Title: Uncharacterized protein (GOSR2), Sus scrofa

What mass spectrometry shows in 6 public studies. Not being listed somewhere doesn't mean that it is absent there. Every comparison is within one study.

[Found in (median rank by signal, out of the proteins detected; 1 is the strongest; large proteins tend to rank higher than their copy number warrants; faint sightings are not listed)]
* pancreas	no. 2400 of 6900 (1 study)
* longissimus dorsi muscle	no. 2700 of 5100 (1 study)
* ileum	no. 2200 of 3300 (1 study)
* granulosa cells	no. 2500 of 4300 (1 study)
* liver	no. 3000 of 5600 (1 study)
* pancreatic ductal organoids	no. 5500 of 8300 (1 study)